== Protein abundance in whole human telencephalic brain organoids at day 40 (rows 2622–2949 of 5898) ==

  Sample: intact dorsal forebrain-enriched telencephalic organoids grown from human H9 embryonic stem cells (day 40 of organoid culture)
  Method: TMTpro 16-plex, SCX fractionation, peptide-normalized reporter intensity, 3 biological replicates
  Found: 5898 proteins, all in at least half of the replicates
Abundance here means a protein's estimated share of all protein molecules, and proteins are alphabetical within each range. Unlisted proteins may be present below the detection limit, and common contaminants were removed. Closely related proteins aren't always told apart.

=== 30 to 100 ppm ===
  ABI1
  ABRAXAS2
  ACAA2
  ACADSB
  ACTL6B
  ACTN4
  ADAM10
  ADD3
  ADO
  AGO1
  AGPAT1
  ALKBH5
  ANK2
  ANKRD46
  AQR
  ARG2
  ARHGAP17
  ARID1B
  ARIH2
  ARL14EP
  ARVCF
  ATG3
  ATG4B
  ATP2B4
  ATP6AP1
  ATRX
  AVL9
  B4GAT1
  BOD1
  BOP1
  BRD1
  BSCL2
  C19orf25
  C1orf21
  C2orf76
  C5orf24
  C9orf78
  CACNA2D1
  CAMK1D
  CAMK2G
  CBL
  CCDC86
  CCDC88A
  CCZ1
  CDC26
  CDC42BPB
  CDK4
  CENPB
  CERT1
  CFAP36
  CHEK1
  CLP1
  CMTR1
  CNOT10
  CNTN1
  COG7
  COMMD5
  COQ9
  CRB2
  CTH
  CTTNBP2NL
  CUL4A
  CUL5
  CWF19L1
  CYFIP1
  DCAF16
  DCLK2
  DDX20
  DDX54
  DEGS1
  DERA
  DHRS1
  DHTKD1
  DHX16
  DHX36
  DHX38
  DIRAS1
  DMRTA2
  DNAAF5
  DNAJC3
  DOCK7
  DSN1
  EHMT1
  EIF2B2
  EIF3H
  EPB41L1
  EPS15
  ERAP1
  ERI3
  EXOC2
  EXOSC9
  F8A1
  FABP1
  FAM114A2
  FECH
  FGFBP3
  FKBP5
  FUCA1
  FXYD6
  GALM
  GALNT2
  GATC
  GCDH
  GDPD1
  GEMIN6
  GFM1
  GHITM
  GIPC1
  GK
  GLMN
  GMPPA
  GNAZ
  GOLGA2
  GPN1
  GPRIN1
  GPS2
  GPT2
  GSTK1
  GTF3C1
  GTF3C4
  HBS1L
  HPCAL1
  HRAS
  HSPA14
  HTRA1
  IGSF3
  IGSF8
  ILVBL
  INPP1
  ITGAV
  KDM3B
  KGD4
  KIF21A
  KIF23
  KIFAP3
  KRAS
  KRT8
  KYAT1
  LARS2
  LEO1
  LFNG
  LIMA1
  LIN7A
  LMNA
  LRCH2
  LRP1
  MAD1L1
  MAD2L2
  MAP6
  MAU2
  MEAK7
  MED20
  MED25
  METTL26
  MFN2
  MIA3
  MORF4L2
  MPC2
  MPHOSPH6
  MRPL16
  MRPL17
  MRPL37
  MRPL39
  MRPL4
  MRPL45
  MRPS7
  MTHFR
  MTR
  NAA35
  NAGA
  NAPRT
  NBEA
  NDUFAF4
  NEMF
  NFASC
  NFYC
  NMD3
  NME4
  NOL9
  NOP2
  NSL1
  NTHL1
  NUDT16
  NUDT4
  NUP85
  OCRL
  OSBPL2
  OVCA2
  OXCT1
  PDCD6
  PDCL
  PDE12
  PDK1
  PFKFB2
  PGAP1
  PHF2
  PIGT
  PIR
  PLCB1
  PLOD1
  PMM1
  PNPT1
  PORCN
  POU3F3
  PRC1
  PRKAA1
  PRKAA2
  PRMT3
  PRRC2C
  PRRT2
  PRUNE1
  PSMD5
  PTDSS1
  PTK2
  PTRH2
  RAB2B
  RAB9A
  RAB9B
  RABGGTA
  RABL3
  RALB
  RANBP2
  RBM15
  RBM42
  RCL1
  RDH13
  RHBDD2
  RHOT1
  RHOT2
  RNF113A
  RNF214
  ROCK1
  RPP25
  RRM2B
  RRP15
  RRP9
  RTN3
  S100B
  SAP130
  SARS2
  SCD
  SCRIB
  SEC13
  SEC16A
  SEC24B
  SEC61A2
  SF3B4
  SIGMAR1
  SKIC2
  SLC1A2
  SLC25A13
  SLC25A20
  SLC25A4
  SLC25A53
  SLC27A4
  SLC2A3
  SLC39A1
  SLC39A6
  SLC7A5
  SMG9
  SOX5
  SP4
  SPAG9
  SQLE
  SRSF12
  SSBP3
  STAG2
  STAMBP
  STEEP1
  STRN3
  STX12
  SUMF2
  SUN1
  TAB1
  TARDBP
  TBC1D17
  TBC1D24
  TBL2
  THOP1
  TLN1
  TMED8
  TMEM106B
  TMEM164
  TMEM201
  TMEM9
  TOLLIP
  TPP1
  TPPP
  TRAPPC5
  TRIM46
  TRMT5
  TSEN34
  TSPAN14
  TSPAN6
  TTC9
  TUBGCP3
  UBE2T
  UBE2V1
  UBE2Z
  UBL4A
  UHRF1
  USF2
  USP48
  USP9X
  VAC14
  VAV2
  VIPAS39
  VKORC1L1
  VPS50
  VPS51
  VSNL1
  WAPL
  WASF2
  WDR12
  WDR43
  WNK1
  XAB2
  XPC
  YAP1
  YTHDF3
  ZC3HAV1L
  ZCCHC17
  ZMYM2
  ZNF146
  ZNF346
  ZNF598
  ZNF787
  ZNRD2